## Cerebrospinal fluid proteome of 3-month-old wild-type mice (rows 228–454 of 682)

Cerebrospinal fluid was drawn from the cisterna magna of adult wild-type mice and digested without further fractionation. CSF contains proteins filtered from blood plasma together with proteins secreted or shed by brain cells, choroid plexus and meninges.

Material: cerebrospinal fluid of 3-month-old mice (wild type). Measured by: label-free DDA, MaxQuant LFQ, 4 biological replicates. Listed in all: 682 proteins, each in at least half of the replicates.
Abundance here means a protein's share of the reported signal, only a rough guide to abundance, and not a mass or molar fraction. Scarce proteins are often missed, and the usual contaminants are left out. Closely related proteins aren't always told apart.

| Gene | Description | Amount (ppm) |
| --- | --- | --- |
| Igfbp7 | Insulin-like growth factor-binding protein 7 | 180 |
| Ppia | Peptidyl-prolyl cis-trans isomerase A | 180 |
| Npdc1 | Neural proliferation differentiation and control protein 1 | 180 |
| Tmsb4x | Thymosin beta-4 | 180 |
| Ywhae | 14-3-3 protein epsilon | 180 |
| Sema6d | Semaphorin-6D | 180 |
| Man1a1 | Mannosyl-oligosaccharide 1,2-alpha-mannosidase IA | 180 |
| Cant1 | Soluble calcium-activated nucleotidase 1 | 180 |
| Myoc | Myocilin | 180 |
| Hspa8 | Heat shock cognate 71 kDa protein | 180 |
| Ltbp4 | Latent-transforming growth factor beta-binding protein 4 | 180 |
| Lman2 | Vesicular integral-membrane protein VIP36 | 180 |
| Hsp90ab1 | Heat shock protein HSP 90-beta | 170 |
| Ctla2a | Protein CTLA-2-alpha | 170 |
| Ambp | Protein AMBP | 170 |
| Selenop | Selenoprotein P | 170 |
| Cfl1 | Cofilin-1 | 170 |
| Pebp1 | Phosphatidylethanolamine-binding protein 1 | 170 |
| Gpx3 | Glutathione peroxidase 3 | 170 |
| C1qb | Complement C1q subcomponent subunit B | 170 |
| Itih1 | Inter-alpha-trypsin inhibitor heavy chain H1 | 160 |
| Cacna2d3 | Voltage-dependent calcium channel subunit alpha-2/delta-3 | 160 |
| Gda | Guanine deaminase | 160 |
| Plxnb2 | Plexin-B2 | 160 |
| Aamdc | Mth938 domain-containing protein | 160 |
| Lgals1 | Galectin-1 | 150 |
| Megf10 | Multiple epidermal growth factor-like domains protein 10 | 150 |
| Nid1 | Nidogen-1 | 150 |
| Agrn | Agrin | 150 |
| Tnfrsf21 | Tumor necrosis factor receptor superfamily member 21 | 150 |
| Fgfr1 | Fibroblast growth factor receptor 1 | 150 |
| Ifnar2 | Interferon alpha/beta receptor 2 | 150 |
| Pgk1 | Phosphoglycerate kinase 1 | 150 |
| Fgb | Fibrinogen beta chain | 150 |
| Sez6 | Seizure protein 6 | 140 |
| Gaa | Lysosomal alpha-glucosidase | 140 |
| Arsb | Arylsulfatase B | 140 |
| Eno2 | Gamma-enolase | 140 |
| Crtac1 | Cartilage acidic protein 1 | 140 |
| Tuba1a/Tuba3a | Tubulin alpha-1A chain | 130 |
| Fbln5 | Fibulin-5 | 130 |
| Cbln1 | Cerebellin-1 | 130 |
| Ids | Iduronate 2-sulfatase | 130 |
| Hsp90b1 | Endoplasmin | 130 |
| Minpp1 | Multiple inositol polyphosphate phosphatase 1 | 130 |
| Mup2 | Major urinary protein 2 | 130 |
| C1qc | Complement C1q subcomponent subunit C | 120 |
| Ighm | Immunoglobulin heavy constant mu | 120 |
| Ache | Acetylcholinesterase | 120 |
| Lingo1 | Leucine-rich repeat and immunoglobulin-like domain-containing nogo receptor-interacting protein 1 | 120 |
| Cpb2 | Carboxypeptidase B2 | 120 |
| Islr | Immunoglobulin superfamily containing leucine-rich repeat protein | 120 |
| Adgrb2 | Adhesion G protein-coupled receptor B2 | 120 |
| Cpn2 | Carboxypeptidase N subunit 2 | 120 |
| Gdi1 | Rab GDP dissociation inhibitor alpha | 120 |
| C9 | Complement component C9 | 120 |
| Col3a1 | Collagen alpha-1(III) chain | 120 |
| Park7 | Parkinson disease protein 7 homolog | 120 |
| Heg1 | Protein HEG homolog 1 | 120 |
| Olfm1 | Noelin | 120 |
| Pld3 | 5'-3' exonuclease PLD3 | 120 |
| Prap1 | Proline-rich acidic protein 1 | 120 |
| Xylt1 | Xylosyltransferase 1 | 120 |
| Atp6ap2 | Renin receptor | 120 |
| Spock1 | Testican-1 | 120 |
| Cadm3 | Cell adhesion molecule 3 | 110 |
| Cntnap4 | Contactin-associated protein-like 4 | 110 |
| Cacna2d2 | Voltage-dependent calcium channel subunit alpha-2/delta-2 | 110 |
| Tubb4b | Tubulin beta-4B chain | 110 |
| Efnb3 | Ephrin-B3 | 110 |
| Pgm1 | Phosphoglucomutase-1 | 110 |
| Ganab | Neutral alpha-glucosidase AB | 110 |
| Mmp2 | 72 kDa type IV collagenase | 110 |
| Ldha | L-lactate dehydrogenase A chain | 110 |
| Ap2b1 | AP-2 complex subunit beta | 110 |
| Tgfbr3 | Transforming growth factor beta receptor type 3 | 110 |
| Spon1 | Spondin-1 | 110 |
| Cntn4 | Contactin-4 | 110 |
| Lamc1 | Laminin subunit gamma-1 | 110 |
| Vcam1 | Vascular cell adhesion protein 1 | 110 |
| Galnt16 | Polypeptide N-acetylgalactosaminyltransferase 16 | 100 |
| Man2a2 | Alpha-mannosidase 2x | 100 |
| Grn | Progranulin | 99 |
| Gfra2 | GDNF family receptor alpha-2 | 99 |
| Scrg1 | Scrapie-responsive protein 1 | 99 |
| Prdx1 | Peroxiredoxin-1 | 98 |
| Robo1 | Roundabout homolog 1 | 98 |
| Dner | Delta and Notch-like epidermal growth factor-related receptor | 96 |
| Amy1/Amy2a5 | Alpha-amylase 1 | 96 |
| L1cam | Neural cell adhesion molecule L1 | 95 |
| Nlgn4l | Neuroligin 4-like | 95 |
| Rarres2 | Retinoic acid receptor responder protein 2 | 94 |
| Celsr2 | Cadherin EGF LAG seven-pass G-type receptor 2 | 94 |
| Nptn | Neuroplastin | 93 |
| Frrs1l | DOMON domain-containing protein FRRS1L | 92 |
| Serpine2 | Glia-derived nexin | 92 |
| Pon1 | Serum paraoxonase/arylesterase 1 | 91 |
| Cachd1 | VWFA and cache domain-containing protein 1 | 90 |
| Dpp7 | Dipeptidyl peptidase 2 | 90 |
| Prl | Prolactin | 90 |
| Cfp | Properdin | 89 |
| C1qa | Complement C1q subcomponent subunit A | 89 |
| Pianp | PILR alpha-associated neural protein | 88 |
| Adamts2 | A disintegrin and metalloproteinase with thrombospondin motifs 2 | 87 |
| Fam20c | Extracellular serine/threonine protein kinase FAM20C | 87 |
| Trh | Pro-thyrotropin-releasing hormone | 85 |
| Cd200 | OX-2 membrane glycoprotein | 84 |
| Adamts1 | A disintegrin and metalloproteinase with thrombospondin motifs 1 | 83 |
| Nid2 | Nidogen-2 | 82 |
| Cdh11 | Cadherin-11 | 82 |
| Nrn1 | Neuritin | 80 |
| Pcsk1 | Neuroendocrine convertase 1 | 80 |
| Nsf | Vesicle-fusing ATPase | 80 |
| Dbi | Acyl-CoA-binding protein | 79 |
| Rnaset2 | Ribonuclease T2 | 77 |
| Aldoc | Fructose-bisphosphate aldolase C | 77 |
| Ywhaz | 14-3-3 protein zeta/delta | 77 |
| Gns | N-acetylglucosamine-6-sulfatase | 76 |
| Rida | 2-iminobutanoate/2-iminopropanoate deaminase | 76 |
| Igkc | Immunoglobulin kappa constant | 75 |
| Cdh4 | Cadherin-4 | 75 |
| Gstm1 | Glutathione S-transferase Mu 1 | 74 |
| Xxylt1 | Xyloside xylosyltransferase 1 | 74 |
| Hexa | Beta-hexosaminidase subunit alpha | 74 |
| Nxph1/Nxph2 | Neurexophilin-1 | 73 |
| Slitrk1 | SLIT and NTRK-like protein 1 | 72 |
| F10 | Coagulation factor X | 71 |
| Wfdc2 | WAP four-disulfide core domain protein 2 | 71 |
| Oxt | Oxytocin-neurophysin 1 | 71 |
| Cadm4 | Cell adhesion molecule 4 | 70 |
| Htra1 | Serine protease HTRA1 | 70 |
| Man2b2 | Epididymis-specific alpha-mannosidase | 69 |
| Ndrg4 | Protein NDRG4 | 68 |
| Sema4b | Semaphorin-4B | 68 |
| Aldh1a1 | Aldehyde dehydrogenase 1A1 | 68 |
| Adamts4 | A disintegrin and metalloproteinase with thrombospondin motifs 4 | 67 |
| Cdh5 | Cadherin-5 | 66 |
| Lrrn1 | Leucine-rich repeat neuronal protein 1 | 66 |
| Akr1b1 | Aldo-keto reductase family 1 member B1 | 66 |
| Olfml3 | Olfactomedin-like protein 3 | 65 |
| Calca | Calcitonin gene-related peptide 1 | 65 |
| C1ra/C1rb | Complement C1r-A subcomponent | 64 |
| Armh4 | Armadillo-like helical domain-containing protein 4 | 64 |
| Lamp1 | Lysosome-associated membrane glycoprotein 1 | 63 |
| Spock3 | Testican-3 | 62 |
| Fth1 | Ferritin heavy chain | 61 |
| Gpr37 | Prosaposin receptor GPR37 | 61 |
| Bpnt2 | Golgi-resident adenosine 3',5'-bisphosphate 3'-phosphatase | 61 |
| P01864 | Ig gamma-2A chain C region secreted form | 60 |
| Cd14 | Monocyte differentiation antigen CD14 | 60 |
| Lgmn | Legumain | 60 |
| Atp1a2 | Sodium/potassium-transporting ATPase subunit alpha-2 | 60 |
| Tpp1 | Tripeptidyl-peptidase 1 | 60 |
| Cntn6 | Contactin-6 | 59 |
| Calr | Calreticulin | 58 |
| Luzp2 | Leucine zipper protein 2 | 58 |
| P4hb | Protein disulfide-isomerase | 58 |
| Ywhag | 14-3-3 protein gamma | 57 |
| Pi16 | Peptidase inhibitor 16 | 56 |
| Vip | VIP peptides | 56 |
| Prcp | Lysosomal Pro-X carboxypeptidase | 55 |
| Acan | Aggrecan core protein | 55 |
| Edn3 | Endothelin-3 | 55 |
| Cbln3 | Cerebellin-3 | 55 |
| Mgat5 | Alpha-1,6-mannosylglycoprotein 6-beta-N-acetylglucosaminyltransferase A | 54 |
| Rtn4rl2 | Reticulon-4 receptor-like 2 | 54 |
| Mgat2 | Alpha-1,6-mannosyl-glycoprotein 2-beta-N-acetylglucosaminyltransferase | 54 |
| Mfge8 | Lactadherin | 54 |
| Csf1 | Macrophage colony-stimulating factor 1 | 54 |
| Hgfac | Hepatocyte growth factor activator serine protease | 53 |
| C8a | Complement component C8 alpha chain | 53 |
| Btd | Biotinidase | 52 |
| Gap43 | Neuromodulin | 52 |
| Ywhab | 14-3-3 protein beta/alpha | 52 |
| Mia | Melanoma-derived growth regulatory protein | 51 |
| Chi3l1 | Chitinase-3-like protein 1 | 51 |
| Bdnf | Neurotrophic factor BDNF precursor form | 51 |
| Sorcs3 | VPS10 domain-containing receptor SorCS3 | 50 |
| Dsp | Desmoplakin | 50 |
| Adam23 | Disintegrin and metalloproteinase domain-containing protein 23 | 50 |
| Gkn3 | Gastrokine-3 | 49 |
| Gria4 | Glutamate receptor 4 | 49 |
| Thbs4 | Thrombospondin-4 | 49 |
| Cdh15 | Cadherin-15 | 48 |
| Vstm2b | V-set and transmembrane domain-containing protein 2B | 48 |
| Igsf8 | Immunoglobulin superfamily member 8 | 47 |
| Dynll2 | Dynein light chain 2, cytoplasmic | 47 |
| F13a1 | Coagulation factor XIII A chain | 47 |
| Nme2/Nme1 | Nucleoside diphosphate kinase B | 47 |
| Vasn | Vasorin | 47 |
| Anxa5 | Annexin A5 | 47 |
| Igfals | Insulin-like growth factor-binding protein complex acid labile subunit | 46 |
| Wfikkn2 | WAP, Kazal, immunoglobulin, Kunitz and NTR domain-containing protein 2 | 46 |
| Igf1 | Insulin-like growth factor 1 | 46 |
| Mrc2 | C-type mannose receptor 2 | 46 |
| Fgl2 | Fibroleukin | 45 |
| Ntng1 | Netrin-G1 | 45 |
| Neo1 | Neogenin | 45 |
| Cartpt | Cocaine- and amphetamine-regulated transcript protein | 45 |
| Sorcs1 | VPS10 domain-containing receptor SorCS1 | 44 |
| Rtn4r | Reticulon-4 receptor | 43 |
| Lag3 | Lymphocyte activation gene 3 protein | 42 |
| F12 | Coagulation factor XII | 42 |
| Vim | Vimentin | 42 |
| Fgfr3 | Fibroblast growth factor receptor 3 | 42 |
| Oaf | Out at first protein homolog | 42 |
| Pgam1 | Phosphoglycerate mutase 1 | 41 |
| Pcdh8 | Protocadherin-8 | 41 |
| Rtn4rl1 | Reticulon-4 receptor-like 1 | 41 |
| Fjx1 | Four-jointed box protein 1 | 41 |
| Ptprf | Receptor-type tyrosine-protein phosphatase F | 41 |
| Igsf1 | Immunoglobulin superfamily member 1 | 41 |
| Fbln2 | Fibulin-2 | 40 |
| Lama1 | Laminin subunit alpha-1 | 40 |
| Got1 | Aspartate aminotransferase, cytoplasmic | 40 |
| H2-Q10 | H-2 class I histocompatibility antigen, Q10 alpha chain | 40 |
| Uba52/Rps27a/Ubb/… | Ubiquitin-ribosomal protein eL40 fusion protein | 40 |
| Calb1 | Calbindin | 40 |
| Ppt1 | Palmitoyl-protein thioesterase 1 | 39 |
| Egfr | Epidermal growth factor receptor | 39 |
| Ptn | Pleiotrophin | 38 |
| Pglyrp2 | N-acetylmuramoyl-L-alanine amidase | 38 |
| Ephb6 | Ephrin type-B receptor 6 | 38 |
| Impa1 | Inositol monophosphatase 1 | 38 |
| Ccn2 | CCN family member 2 | 38 |
| Bsg | Basigin | 38 |
| Pfn1 | Profilin-1 | 37 |